**Staphylococcus aureus SAUSA300_1492, Putative lipoprotein [A0A0H2XGW7]**

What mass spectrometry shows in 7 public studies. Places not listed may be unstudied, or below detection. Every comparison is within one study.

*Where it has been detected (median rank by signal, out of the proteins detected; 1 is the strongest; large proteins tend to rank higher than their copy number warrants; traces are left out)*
- cultured cells	#700 of 1400 (6 studies, 570 to 1200)

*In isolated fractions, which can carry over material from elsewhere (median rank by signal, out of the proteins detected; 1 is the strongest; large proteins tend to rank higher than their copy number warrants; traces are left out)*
- cultured cells, culture medium	#190 of 1400 (1 study)

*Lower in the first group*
- secreted proteins (TCA-precipitated culture supernatant) of Staphylococcus aureus USA300 LAC grown in TSB for 5 h | xdrA mutant vs wild type, mid-exponential phase (5 h) | 2.4-fold (n=3)
- cells of Staphylococcus aureus USA300 LAC grown in TSB | 16 h vs 3 h of growth | 1.8-fold (n=4)
- Staphylococcus aureus JE2 (MRSA) cultures grown on agar | growth on bovine serum vs growth on BHI | 2.1-fold (n=5)
- Staphylococcus aureus JE2 (MRSA) cultures grown on agar | growth in milk vs growth on BHI | 8.8-fold (n=5)
- Staphylococcus aureus JE2 (MRSA) cultures grown on agar | growth in milk vs growth on bovine serum | 3.3-fold (n=5)